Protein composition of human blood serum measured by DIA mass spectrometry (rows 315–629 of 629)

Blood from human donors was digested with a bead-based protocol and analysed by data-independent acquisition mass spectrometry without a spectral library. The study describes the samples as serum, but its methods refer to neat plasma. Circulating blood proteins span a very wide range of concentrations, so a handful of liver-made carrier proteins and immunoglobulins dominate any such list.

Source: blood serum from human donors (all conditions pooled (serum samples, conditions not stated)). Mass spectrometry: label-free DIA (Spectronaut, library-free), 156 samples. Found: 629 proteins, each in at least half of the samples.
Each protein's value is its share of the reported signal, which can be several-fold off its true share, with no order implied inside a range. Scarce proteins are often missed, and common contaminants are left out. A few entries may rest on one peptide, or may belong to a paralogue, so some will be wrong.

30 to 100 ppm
{"gene": "QSOX1", "protein id": "O00391", "description": "Sulfhydryl oxidase 1"}

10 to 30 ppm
{"symbol": "ADH4", "accession": "P08319", "protein name": "All-trans-retinol dehydrogenase [NAD(+)] ADH4"}
{"symbol": "AGR2", "accession": "O95994", "protein name": "Anterior gradient protein 2 homolog"}
{"symbol": "ALDOB", "accession": "P05062", "protein name": "Fructose-bisphosphate aldolase B"}
{"symbol": "ANPEP", "accession": "P15144", "protein name": "Aminopeptidase N"}
{"symbol": "ANXA2", "accession": "P07355", "protein name": "Annexin A2"}
{"symbol": "ANXA5", "accession": "P08758", "protein name": "Annexin A5"}
{"symbol": "ARF3/ARF1", "accession": "P61204", "protein name": "ADP-ribosylation factor 3"}
{"symbol": "ARPC4", "accession": "P59998", "protein name": "Actin-related protein 2/3 complex subunit 4"}
{"symbol": "ATP5F1B", "accession": "P06576", "protein name": "ATP synthase F(1) complex subunit beta, mitochondrial"}
{"symbol": "CA1", "accession": "P00915", "protein name": "Carbonic anhydrase 1"}
{"symbol": "CA2", "accession": "P00918", "protein name": "Carbonic anhydrase 2"}
{"symbol": "CALR", "accession": "P27797", "protein name": "Calreticulin"}
{"symbol": "CAMP", "accession": "P49913", "protein name": "Cathelicidin antimicrobial peptide"}
{"symbol": "CAPN1", "accession": "P07384", "protein name": "Calpain-1 catalytic subunit"}
{"symbol": "CAPS", "accession": "Q13938", "protein name": "Calcyphosin"}
{"symbol": "CAPZA1", "accession": "P52907", "protein name": "F-actin-capping protein subunit alpha-1"}
{"symbol": "CAT", "accession": "P04040", "protein name": "Catalase"}
{"symbol": "CAVIN2", "accession": "O95810", "protein name": "Caveolae-associated protein 2"}
{"symbol": "CCT8", "accession": "P50990", "protein name": "T-complex protein 1 subunit theta"}
{"symbol": "CD44", "accession": "P16070", "protein name": "CD44 antigen"}
{"symbol": "CDH1", "accession": "P12830", "protein name": "Cadherin-1"}
{"symbol": "CETP", "accession": "P11597", "protein name": "Cholesteryl ester transfer protein"}
{"symbol": "CHL1", "accession": "O00533", "protein name": "Neural cell adhesion molecule L1-like protein"}
{"symbol": "CKM", "accession": "P06732", "protein name": "Creatine kinase M-type"}
{"symbol": "CLTC", "accession": "Q00610", "protein name": "Clathrin heavy chain 1"}
{"symbol": "CNN2", "accession": "Q99439", "protein name": "Calponin-2"}
{"symbol": "COLEC10", "accession": "Q9Y6Z7", "protein name": "Collectin-10"}
{"symbol": "COLEC11", "accession": "Q9BWP8", "protein name": "Collectin-11"}
{"symbol": "CRISP3", "accession": "P54108", "protein name": "Cysteine-rich secretory protein 3"}
{"symbol": "CRTAC1", "accession": "Q9NQ79", "protein name": "Cartilage acidic protein 1"}
{"symbol": "CTSD", "accession": "P07339", "protein name": "Cathepsin D"}
{"symbol": "DBH", "accession": "P09172", "protein name": "Dopamine beta-hydroxylase"}
{"symbol": "DEFA1/DEFA3", "accession": "P59665", "protein name": "Neutrophil defensin 1"}
{"symbol": "EEF1G", "accession": "P26641", "protein name": "Elongation factor 1-gamma"}
{"symbol": "EEF2", "accession": "P13639", "protein name": "Elongation factor 2"}
{"symbol": "EIF4A1", "accession": "P60842", "protein name": "Eukaryotic initiation factor 4A-I"}
{"symbol": "EIF5A/EIF5AL1", "accession": "P63241", "protein name": "Eukaryotic translation initiation factor 5A-1"}
{"symbol": "GANAB", "accession": "Q14697", "protein name": "Neutral alpha-glucosidase AB"}
{"symbol": "GSR", "accession": "P00390", "protein name": "Glutathione reductase, mitochondrial"}
{"symbol": "GSTM5", "accession": "P46439", "protein name": "Glutathione S-transferase Mu 5"}
{"symbol": "GSTO1", "accession": "P78417", "protein name": "Glutathione S-transferase omega-1"}
{"symbol": "GSTP1", "accession": "P09211", "protein name": "Glutathione S-transferase P"}
{"symbol": "H1-5", "accession": "P16401", "protein name": "Histone H1.5"}
{"symbol": "H2AZ1/H2AZ2", "accession": "P0C0S5", "protein name": "Histone H2A.Z"}
{"symbol": "HBD", "accession": "P02042", "protein name": "Hemoglobin subunit delta"}
{"symbol": "HGFAC", "accession": "Q04756", "protein name": "Hepatocyte growth factor activator serine protease"}
{"symbol": "HLA-A", "accession": "P04439", "protein name": "HLA class I histocompatibility antigen, A alpha chain"}
{"symbol": "HNRNPA1", "accession": "P09651", "protein name": "Heterogeneous nuclear ribonucleoprotein A1"}
{"symbol": "HNRNPA2B1", "accession": "P22626", "protein name": "Heterogeneous nuclear ribonucleoproteins A2/B1"}
{"symbol": "HNRNPC", "accession": "P07910", "protein name": "Heterogeneous nuclear ribonucleoproteins C1/C2"}
{"symbol": "HNRNPH1/HNRNPF", "accession": "P31943", "protein name": "Heterogeneous nuclear ribonucleoprotein H"}
{"symbol": "HNRNPK", "accession": "P61978", "protein name": "Heterogeneous nuclear ribonucleoprotein K"}
{"symbol": "HNRNPU", "accession": "Q00839", "protein name": "Heterogeneous nuclear ribonucleoprotein U"}
{"symbol": "HSPA9", "accession": "P38646", "protein name": "Stress-70 protein, mitochondrial"}
{"symbol": "HSPE1", "accession": "P61604", "protein name": "10 kDa heat shock protein, mitochondrial"}
{"symbol": "IARS1", "accession": "P41252", "protein name": "Isoleucine--tRNA ligase, cytoplasmic"}
{"symbol": "ICAM1", "accession": "P05362", "protein name": "Intercellular adhesion molecule 1"}
{"symbol": "ICAM2", "accession": "P13598", "protein name": "Intercellular adhesion molecule 2"}
{"symbol": "IGFBP2", "accession": "P18065", "protein name": "Insulin-like growth factor-binding protein 2"}
{"symbol": "IGHV1-58", "accession": "A0A0C4DH39", "protein name": "Immunoglobulin heavy variable 1-58"}
{"symbol": "IGHV2-70", "accession": "P01814", "protein name": "Immunoglobulin heavy variable 2-70"}
{"symbol": "IL1RAP", "accession": "Q9NPH3", "protein name": "Interleukin-1 receptor accessory protein"}
{"symbol": "ILK", "accession": "Q13418", "protein name": "Scaffold protein ILK"}
{"symbol": "KRT18", "accession": "P05783", "protein name": "Keratin, type I cytoskeletal 18"}
{"symbol": "LMNA", "accession": "P02545", "protein name": "Prelamin-A/C"}
{"symbol": "LTF", "accession": "P02788", "protein name": "Lactotransferrin"}
{"symbol": "MAN1A1", "accession": "P33908", "protein name": "Mannosyl-oligosaccharide 1,2-alpha-mannosidase IA"}
{"symbol": "MENT", "accession": "Q9BUN1", "protein name": "Protein MENT"}
{"symbol": "MSN", "accession": "P26038", "protein name": "Moesin"}
{"symbol": "MTPN", "accession": "P58546", "protein name": "Myotrophin"}
{"symbol": "MYL12B/MYL12A", "accession": "O14950", "protein name": "Myosin regulatory light chain 12B"}
{"symbol": "MYL6", "accession": "P60660", "protein name": "Myosin light polypeptide 6"}
{"symbol": "NCL", "accession": "P19338", "protein name": "Nucleolin"}
{"symbol": "NPM1", "accession": "P06748", "protein name": "Nucleophosmin"}
{"symbol": "OAF", "accession": "Q86UD1", "protein name": "Out at first protein homolog"}
{"symbol": "P4HB", "accession": "P07237", "protein name": "Protein disulfide-isomerase"}
{"symbol": "PABPC1", "accession": "P11940", "protein name": "Polyadenylate-binding protein 1"}
{"symbol": "PARK7", "accession": "Q99497", "protein name": "Parkinson disease protein 7"}
{"symbol": "PARVB", "accession": "Q9HBI1", "protein name": "Beta-parvin"}
{"symbol": "PCOLCE", "accession": "Q15113", "protein name": "Procollagen C-endopeptidase enhancer 1"}
{"symbol": "PCYOX1", "accession": "Q9UHG3", "protein name": "Prenylcysteine oxidase 1"}
{"symbol": "PDIA3", "accession": "P30101", "protein name": "Protein disulfide-isomerase A3"}
{"symbol": "PDLIM1", "accession": "O00151", "protein name": "PDZ and LIM domain protein 1"}
{"symbol": "PEPD", "accession": "P12955", "protein name": "Xaa-Pro dipeptidase"}
{"symbol": "PGD", "accession": "P52209", "protein name": "6-phosphogluconate dehydrogenase, decarboxylating"}
{"symbol": "PGK1", "accession": "P00558", "protein name": "Phosphoglycerate kinase 1"}
{"symbol": "PHB2", "accession": "Q99623", "protein name": "Prohibitin-2"}
{"symbol": "PHGDH", "accession": "O43175", "protein name": "D-3-phosphoglycerate dehydrogenase"}
{"symbol": "PLEK", "accession": "P08567", "protein name": "Pleckstrin"}
{"symbol": "PNP", "accession": "P00491", "protein name": "Purine nucleoside phosphorylase"}
{"symbol": "PPIB", "accession": "P23284", "protein name": "Peptidyl-prolyl cis-trans isomerase B"}
{"symbol": "PRDX2", "accession": "P32119", "protein name": "Peroxiredoxin-2"}
{"symbol": "PRDX5", "accession": "P30044", "protein name": "Peroxiredoxin-5, mitochondrial"}
{"symbol": "PRTN3", "accession": "P24158", "protein name": "Myeloblastin"}
{"symbol": "PSMA4", "accession": "P25789", "protein name": "Proteasome subunit alpha type-4"}
{"symbol": "PSMA7", "accession": "O14818", "protein name": "Proteasome subunit alpha type-7"}
{"symbol": "PSMB1", "accession": "P20618", "protein name": "Proteasome subunit beta type-1"}
{"symbol": "PSMB2", "accession": "P49721", "protein name": "Proteasome subunit beta type-2"}
{"symbol": "PYGL", "accession": "P06737", "protein name": "Glycogen phosphorylase, liver form"}
{"symbol": "RAB11A/RAB11B", "accession": "P62491", "protein name": "Ras-related protein Rab-11A"}
{"symbol": "RAC2", "accession": "P15153", "protein name": "Ras-related C3 botulinum toxin substrate 2"}
{"symbol": "RHOC/RHOA", "accession": "P08134", "protein name": "Rho-related GTP-binding protein RhoC"}
{"symbol": "RPL11", "accession": "P62913", "protein name": "Large ribosomal subunit protein uL5"}
{"symbol": "RPL12", "accession": "P30050", "protein name": "Large ribosomal subunit protein uL11"}
{"symbol": "RPL13", "accession": "P26373", "protein name": "Large ribosomal subunit protein eL13"}
{"symbol": "RPL26", "accession": "P61254", "protein name": "Large ribosomal subunit protein uL24"}
{"symbol": "RPL27", "accession": "P61353", "protein name": "Large ribosomal subunit protein eL27"}
{"symbol": "RPL27A", "accession": "P46776", "protein name": "Large ribosomal subunit protein uL15"}
{"symbol": "RPL4", "accession": "P36578", "protein name": "Large ribosomal subunit protein uL4"}
{"symbol": "RPL7", "accession": "P18124", "protein name": "Large ribosomal subunit protein uL30"}
{"symbol": "RPLP2", "accession": "P05387", "protein name": "Large ribosomal subunit protein P2"}
{"symbol": "RPS12", "accession": "P25398", "protein name": "Small ribosomal subunit protein eS12"}
{"symbol": "RPS15A", "accession": "P62244", "protein name": "Small ribosomal subunit protein uS8"}
{"symbol": "RPS16", "accession": "P62249", "protein name": "Small ribosomal subunit protein uS9"}
{"symbol": "RPS18", "accession": "P62269", "protein name": "Small ribosomal subunit protein uS13"}
{"symbol": "RPS2", "accession": "P15880", "protein name": "Small ribosomal subunit protein uS5"}
{"symbol": "RPS4X", "accession": "P62701", "protein name": "Small ribosomal subunit protein eS4, X isoform"}
{"symbol": "RPS9", "accession": "P46781", "protein name": "Small ribosomal subunit protein uS4"}
{"symbol": "RSU1", "accession": "Q15404", "protein name": "Ras suppressor protein 1"}
{"symbol": "S100A4", "accession": "P26447", "protein name": "Protein S100-A4"}
{"symbol": "S100A6", "accession": "P06703", "protein name": "Protein S100-A6"}
{"symbol": "SELENBP1", "accession": "Q13228", "protein name": "Methanethiol oxidase"}
{"symbol": "SERPINB1", "accession": "P30740", "protein name": "Leukocyte elastase inhibitor"}
{"symbol": "SERPINB6", "accession": "P35237", "protein name": "Serpin B6"}
{"symbol": "SH3BGRL3", "accession": "Q9H299", "protein name": "SH3 domain-binding glutamic acid-rich-like protein 3"}
{"symbol": "SLC25A5", "accession": "P05141", "protein name": "ADP/ATP translocase 2"}
{"symbol": "SOD1", "accession": "P00441", "protein name": "Superoxide dismutase [Cu-Zn]"}
{"symbol": "SPEG", "accession": "Q15772", "protein name": "Striated muscle preferentially expressed protein kinase"}
{"symbol": "SPP2", "accession": "Q13103", "protein name": "Secreted phosphoprotein 24"}
{"symbol": "SRGN", "accession": "P10124", "protein name": "Serglycin"}
{"symbol": "STIP1", "accession": "P31948", "protein name": "Stress-induced-phosphoprotein 1"}
{"symbol": "THBS4", "accession": "P35443", "protein name": "Thrombospondin-4"}
{"symbol": "TIMP1", "accession": "P01033", "protein name": "Metalloproteinase inhibitor 1"}
{"symbol": "TKT", "accession": "P29401", "protein name": "Transketolase"}
{"symbol": "TPI1", "accession": "P60174", "protein name": "Triosephosphate isomerase"}
{"symbol": "TPM1", "accession": "P09493", "protein name": "Tropomyosin alpha-1 chain"}
{"symbol": "TUBB1", "accession": "Q9H4B7", "protein name": "Tubulin beta-1 chain"}
{"symbol": "TXN", "accession": "P10599", "protein name": "Thioredoxin"}
{"symbol": "VDAC2", "accession": "P45880", "protein name": "Non-selective voltage-gated ion channel VDAC2"}
{"symbol": "YWHAE", "accession": "P62258", "protein name": "14-3-3 protein epsilon"}
{"symbol": "YWHAH", "accession": "Q04917", "protein name": "14-3-3 protein eta"}
{"symbol": "ZYX", "accession": "Q15942", "protein name": "Zyxin"}

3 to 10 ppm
{"gene": "ACTN4", "accession": "O43707", "name": "Alpha-actinin-4"}
{"gene": "ACTR3", "accession": "P61158", "name": "Actin-related protein 3"}
{"gene": "AHNAK", "accession": "Q09666", "name": "Neuroblast differentiation-associated protein AHNAK"}
{"gene": "ALDH1A1", "accession": "P00352", "name": "Aldehyde dehydrogenase 1A1"}
{"gene": "AMY2A/AMY1B/AMY1C/…", "accession": "P04746", "name": "Pancreatic alpha-amylase"}
{"gene": "ANG", "accession": "P03950", "name": "Angiogenin"}
{"gene": "APOA5", "accession": "Q6Q788", "name": "Apolipoprotein A-V"}
{"gene": "ARF4", "accession": "P18085", "name": "ADP-ribosylation factor 4"}
{"gene": "ARHGAP1", "accession": "Q07960", "name": "Rho GTPase-activating protein 1"}
{"gene": "ARHGDIA", "accession": "P52565", "name": "Rho GDP-dissociation inhibitor 1"}
{"gene": "ARHGDIB", "accession": "P52566", "name": "Rho GDP-dissociation inhibitor 2"}
{"gene": "ARPC2", "accession": "O15144", "name": "Actin-related protein 2/3 complex subunit 2"}
{"gene": "ARPC3", "accession": "O15145", "name": "Actin-related protein 2/3 complex subunit 3"}
{"gene": "BASP1", "accession": "P80723", "name": "Brain acid soluble protein 1"}
{"gene": "BLVRB", "accession": "P30043", "name": "Flavin reductase (NADPH)"}
{"gene": "CAD", "accession": "P27708", "name": "Multifunctional protein CAD"}
{"gene": "CAPZB", "accession": "P47756", "name": "F-actin-capping protein subunit beta"}
{"gene": "CCL14", "accession": "Q16627", "name": "C-C motif chemokine 14"}
{"gene": "CCT2", "accession": "P78371", "name": "T-complex protein 1 subunit beta"}
{"gene": "CCT3", "accession": "P49368", "name": "T-complex protein 1 subunit gamma"}
{"gene": "CCT4", "accession": "P50991", "name": "T-complex protein 1 subunit delta"}
{"gene": "CCT6A", "accession": "P40227", "name": "T-complex protein 1 subunit zeta"}
{"gene": "CD163", "accession": "Q86VB7", "name": "Scavenger receptor cysteine-rich type 1 protein M130"}
{"gene": "CDC42", "accession": "P60953", "name": "Cell division control protein 42 homolog"}
{"gene": "CDH2", "accession": "P19022", "name": "Cadherin-2"}
{"gene": "COL18A1", "accession": "P39060", "name": "Collagen alpha-1(XVIII) chain"}
{"gene": "COL6A3", "accession": "P12111", "name": "Collagen alpha-3(VI) chain"}
{"gene": "COMP", "accession": "P49747", "name": "Cartilage oligomeric matrix protein"}
{"gene": "CORO1A", "accession": "P31146", "name": "Coronin-1A"}
{"gene": "CORO1C", "accession": "Q9ULV4", "name": "Coronin-1C"}
{"gene": "COTL1", "accession": "Q14019", "name": "Coactosin-like protein"}
{"gene": "CSRP1", "accession": "P21291", "name": "Cysteine and glycine-rich protein 1"}
{"gene": "CTSG", "accession": "P08311", "name": "Cathepsin G"}
{"gene": "DAG1", "accession": "Q14118", "name": "Dystroglycan 1"}
{"gene": "DDX39A/DDX39B", "accession": "O00148", "name": "ATP-dependent RNA helicase DDX39A"}
{"gene": "DDX5", "accession": "P17844", "name": "Probable ATP-dependent RNA helicase DDX5"}
{"gene": "DHX9", "accession": "Q08211", "name": "ATP-dependent RNA helicase A"}
{"gene": "DNM1L", "accession": "O00429", "name": "Dynamin-1-like protein"}
{"gene": "DPP4", "accession": "P27487", "name": "Dipeptidyl peptidase 4"}
{"gene": "DYNLL1", "accession": "P63167", "name": "Dynein light chain 1, cytoplasmic"}
{"gene": "EEF1D", "accession": "P29692", "name": "Elongation factor 1-delta"}
{"gene": "EHD1", "accession": "Q9H4M9", "name": "EH domain-containing protein 1"}
{"gene": "ELANE", "accession": "P08246", "name": "Neutrophil elastase"}
{"gene": "FAH", "accession": "P16930", "name": "Fumarylacetoacetase"}
{"gene": "FAM184A", "accession": "Q8NB25", "name": "Protein FAM184A"}
{"gene": "FASN", "accession": "P49327", "name": "Fatty acid synthase"}
{"gene": "FBLN5", "accession": "Q9UBX5", "name": "Fibulin-5"}
{"gene": "FTL", "accession": "P02792", "name": "Ferritin light chain"}
{"gene": "FUCA1", "accession": "P04066", "name": "Tissue alpha-L-fucosidase"}
{"gene": "GDI2", "accession": "P50395", "name": "Rab GDP dissociation inhibitor beta"}
{"gene": "GLIPR2", "accession": "Q9H4G4", "name": "Golgi-associated plant pathogenesis-related protein 1"}
{"gene": "GPI", "accession": "P06744", "name": "Glucose-6-phosphate isomerase"}
{"gene": "H6PD", "accession": "O95479", "name": "GDH/6PGL endoplasmic bifunctional protein"}
{"gene": "HNRNPD", "accession": "Q14103", "name": "Heterogeneous nuclear ribonucleoprotein D0"}
{"gene": "HSPD1", "accession": "P10809", "name": "60 kDa heat shock protein, mitochondrial"}
{"gene": "HYOU1", "accession": "Q9Y4L1", "name": "Hypoxia up-regulated protein 1"}
{"gene": "IGFBP4", "accession": "P22692", "name": "Insulin-like growth factor-binding protein 4"}
{"gene": "IGFBP6", "accession": "P24592", "name": "Insulin-like growth factor-binding protein 6"}
{"gene": "INHBC", "accession": "P55103", "name": "Inhibin beta C chain"}
{"gene": "ITGA2B", "accession": "P08514", "name": "Integrin alpha-IIb"}
{"gene": "ITGB3", "accession": "P05106", "name": "Integrin beta-3"}
{"gene": "LASP1", "accession": "Q14847", "name": "LIM and SH3 domain protein 1"}
{"gene": "LILRA3", "accession": "Q8N6C8", "name": "Leukocyte immunoglobulin-like receptor subfamily A member 3"}
{"gene": "LIMS1", "accession": "P48059", "name": "LIM and senescent cell antigen-like-containing domain protein 1"}
{"gene": "LRRFIP1", "accession": "Q32MZ4", "name": "Leucine-rich repeat flightless-interacting protein 1"}
{"gene": "LTA4H", "accession": "P09960", "name": "Leukotriene A-4 hydrolase"}
{"gene": "MDH1", "accession": "P40925", "name": "Malate dehydrogenase, cytoplasmic"}
{"gene": "MMP2", "accession": "P08253", "name": "72 kDa type IV collagenase"}
{"gene": "MMP9", "accession": "P14780", "name": "Matrix metalloproteinase-9"}
{"gene": "MMRN1", "accession": "Q13201", "name": "Multimerin-1"}
{"gene": "MPO", "accession": "P05164", "name": "Myeloperoxidase"}
{"gene": "MRC1", "accession": "P22897", "name": "Macrophage mannose receptor 1"}
{"gene": "NAP1L1", "accession": "P55209", "name": "Nucleosome assembly protein 1-like 1"}
{"gene": "NID1", "accession": "P14543", "name": "Nidogen-1"}
{"gene": "NME2", "accession": "P22392", "name": "Nucleoside diphosphate kinase B"}
{"gene": "NRP1", "accession": "O14786", "name": "Neuropilin-1"}
{"gene": "OIT3", "accession": "Q8WWZ8", "name": "Oncoprotein-induced transcript 3 protein"}
{"gene": "PCBP1", "accession": "Q15365", "name": "Poly(rC)-binding protein 1"}
{"gene": "PCSK9", "accession": "Q8NBP7", "name": "Proprotein convertase subtilisin/kexin type 9"}
{"gene": "PDIA6", "accession": "Q15084", "name": "Protein disulfide-isomerase A6"}
{"gene": "PEBP1", "accession": "P30086", "name": "Phosphatidylethanolamine-binding protein 1"}
{"gene": "PFKP", "accession": "Q01813", "name": "ATP-dependent 6-phosphofructokinase, platelet type"}
{"gene": "PGAM2/PGAM1", "accession": "P15259", "name": "Phosphoglycerate mutase 2"}
{"gene": "PHB1", "accession": "P35232", "name": "Prohibitin 1"}
{"gene": "PI16", "accession": "Q6UXB8", "name": "Peptidase inhibitor 16"}
{"gene": "PLA2G7", "accession": "Q13093", "name": "Platelet-activating factor acetylhydrolase"}
{"gene": "PLXDC2", "accession": "Q6UX71", "name": "Plexin domain-containing protein 2"}
{"gene": "PROCR", "accession": "Q9UNN8", "name": "Endothelial protein C receptor"}
{"gene": "PSMA1", "accession": "P25786", "name": "Proteasome subunit alpha type-1"}
{"gene": "PSMA5", "accession": "P28066", "name": "Proteasome subunit alpha type-5"}
{"gene": "PSMA6", "accession": "P60900", "name": "Proteasome subunit alpha type-6"}
{"gene": "PSMB4", "accession": "P28070", "name": "Proteasome subunit beta type-4"}
{"gene": "PTBP1", "accession": "P26599", "name": "Polypyrimidine tract-binding protein 1"}
{"gene": "PVR", "accession": "P15151", "name": "Poliovirus receptor"}
{"gene": "RACK1", "accession": "P63244", "name": "Small ribosomal subunit protein RACK1"}
{"gene": "RARRES2", "accession": "Q99969", "name": "Retinoic acid receptor responder protein 2"}
{"gene": "RNASE1", "accession": "P07998", "name": "Ribonuclease pancreatic"}
{"gene": "RNH1", "accession": "P13489", "name": "Ribonuclease inhibitor"}
{"gene": "RPL10", "accession": "P27635", "name": "Large ribosomal subunit protein uL16"}
{"gene": "RPL15", "accession": "P61313", "name": "Large ribosomal subunit protein eL15"}
{"gene": "RPL18", "accession": "Q07020", "name": "Large ribosomal subunit protein eL18"}
{"gene": "RPL28", "accession": "P46779", "name": "Large ribosomal subunit protein eL28"}
{"gene": "RPL29", "accession": "P47914", "name": "Large ribosomal subunit protein eL29"}
{"gene": "RPL3", "accession": "P39023", "name": "Large ribosomal subunit protein uL3"}
{"gene": "RPL31", "accession": "P62899", "name": "Large ribosomal subunit protein eL31"}
{"gene": "RPL32", "accession": "P62910", "name": "Large ribosomal subunit protein eL32"}
{"gene": "RPL5", "accession": "P46777", "name": "Large ribosomal subunit protein uL18"}
{"gene": "RPL6", "accession": "Q02878", "name": "Large ribosomal subunit protein eL6"}
{"gene": "RPL7A", "accession": "P62424", "name": "Large ribosomal subunit protein eL8"}
{"gene": "RPL8", "accession": "P62917", "name": "Large ribosomal subunit protein uL2"}
{"gene": "RPL9", "accession": "P32969", "name": "Large ribosomal subunit protein uL6"}
{"gene": "RPLP0", "accession": "P05388", "name": "Large ribosomal subunit protein uL10"}
{"gene": "RPN1", "accession": "P04843", "name": "Dolichyl-diphosphooligosaccharide--protein glycosyltransferase subunit 1"}
{"gene": "RPS13", "accession": "P62277", "name": "Small ribosomal subunit protein uS15"}
{"gene": "RPS14", "accession": "P62263", "name": "Small ribosomal subunit protein uS11"}
{"gene": "RPS19", "accession": "P39019", "name": "Small ribosomal subunit protein eS19"}
{"gene": "RPS23", "accession": "P62266", "name": "Small ribosomal subunit protein uS12"}
{"gene": "RPS25", "accession": "P62851", "name": "Small ribosomal subunit protein eS25"}
{"gene": "RPS26", "accession": "P62854", "name": "Small ribosomal subunit protein eS26"}
{"gene": "RPS3A", "accession": "P61247", "name": "Small ribosomal subunit protein eS1"}
{"gene": "RPS6", "accession": "P62753", "name": "Small ribosomal subunit protein eS6"}
{"gene": "RPS7", "accession": "P62081", "name": "Small ribosomal subunit protein eS7"}
{"gene": "RPSA", "accession": "P08865", "name": "Small ribosomal subunit protein uS2"}
{"gene": "RUVBL2", "accession": "Q9Y230", "name": "RuvB-like 2"}
{"gene": "S100A11", "accession": "P31949", "name": "Protein S100-A11"}
{"gene": "SAR1A/SAR1B", "accession": "Q9NR31", "name": "Small COPII coat GTPase SAR1A"}
{"gene": "SFTPB", "accession": "P07988", "name": "Pulmonary surfactant-associated protein B"}
{"gene": "SLC3A2", "accession": "P08195", "name": "Amino acid transporter heavy chain SLC3A2"}
{"gene": "SOD2", "accession": "P04179", "name": "Superoxide dismutase [Mn], mitochondrial"}
{"gene": "SOD3", "accession": "P08294", "name": "Extracellular superoxide dismutase [Cu-Zn]"}
{"gene": "SPARC", "accession": "P09486", "name": "SPARC"}
{"gene": "SPARCL1", "accession": "Q14515", "name": "SPARC-like protein 1"}
{"gene": "SPP1", "accession": "P10451", "name": "Osteopontin"}
{"gene": "SRSF1", "accession": "Q07955", "name": "Serine/arginine-rich splicing factor 1"}
{"gene": "ST13/ST13P4", "accession": "P50502", "name": "Hsc70-interacting protein"}
{"gene": "STMN1", "accession": "P16949", "name": "Stathmin"}
{"gene": "STOM", "accession": "P27105", "name": "Stomatin"}
{"gene": "TALDO1", "accession": "P37837", "name": "Transaldolase"}
{"gene": "TCP1", "accession": "P17987", "name": "T-complex protein 1 subunit alpha"}
{"gene": "TNC", "accession": "P24821", "name": "Tenascin"}
{"gene": "TNXB/TNXA", "accession": "P22105", "name": "Tenascin-X"}
{"gene": "TSKU", "accession": "Q8WUA8", "name": "Tsukushi"}
{"gene": "UGP2", "accession": "Q16851", "name": "UTP--glucose-1-phosphate uridylyltransferase"}
{"gene": "VASP", "accession": "P50552", "name": "Vasodilator-stimulated phosphoprotein"}
{"gene": "VCP", "accession": "P55072", "name": "Transitional endoplasmic reticulum ATPase"}
{"gene": "VDAC1", "accession": "P21796", "name": "Non-selective voltage-gated ion channel VDAC1"}
{"gene": "VIM", "accession": "P08670", "name": "Vimentin"}
{"gene": "VNN1", "accession": "O95497", "name": "Pantetheinase"}
{"gene": "VSIG4", "accession": "Q9Y279", "name": "V-set and immunoglobulin domain-containing protein 4"}
{"gene": "WARS1", "accession": "P23381", "name": "Tryptophan--tRNA ligase, cytoplasmic"}
{"gene": "YBX1", "accession": "P67809", "name": "Y-box-binding protein 1"}

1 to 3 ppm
{"gene": "ADGRG6", "accession": "Q86SQ4", "protein": "Adhesion G-protein coupled receptor G6"}
{"gene": "ANGPTL3", "accession": "Q9Y5C1", "protein": "Angiopoietin-related protein 3"}
{"gene": "CAPNS1", "accession": "P04632", "protein": "Calpain small subunit 1"}
{"gene": "G6PD", "accession": "P11413", "protein": "Glucose-6-phosphate 1-dehydrogenase"}
{"gene": "GDI1", "accession": "P31150", "protein": "Rab GDP dissociation inhibitor alpha"}
{"gene": "GOLM1", "accession": "Q8NBJ4", "protein": "Golgi membrane protein 1"}
{"gene": "GOT1", "accession": "P17174", "protein": "Aspartate aminotransferase, cytoplasmic"}
{"gene": "HSPA2", "accession": "P54652", "protein": "Heat shock-related 70 kDa protein 2"}
{"gene": "HSPG2", "accession": "P98160", "protein": "Basement membrane-specific heparan sulfate proteoglycan core protein"}
{"gene": "IDH1", "accession": "O75874", "protein": "Isocitrate dehydrogenase [NADP] cytoplasmic"}
{"gene": "IGF2R", "accession": "P11717", "protein": "Cation-independent mannose-6-phosphate receptor"}
{"gene": "IGLV4-69", "accession": "A0A075B6H9", "protein": "Immunoglobulin lambda variable 4-69"}
{"gene": "LTBP1", "accession": "Q14766", "protein": "Latent-transforming growth factor beta-binding protein 1"}
{"gene": "MAN2A1", "accession": "Q16706", "protein": "Alpha-mannosidase 2"}
{"gene": "RAB27B", "accession": "O00194", "protein": "Ras-related protein Rab-27B"}
{"gene": "RAB7A", "accession": "P51149", "protein": "Ras-related protein Rab-7a"}
{"gene": "RPL10A", "accession": "P62906", "protein": "Large ribosomal subunit protein uL1"}
{"gene": "RPL23A", "accession": "P62750", "protein": "Large ribosomal subunit protein uL23"}
{"gene": "SELP", "accession": "P16109", "protein": "P-selectin"}
{"gene": "SERPINE1", "accession": "P05121", "protein": "Plasminogen activator inhibitor 1"}
{"gene": "TYMP", "accession": "P19971", "protein": "Thymidine phosphorylase"}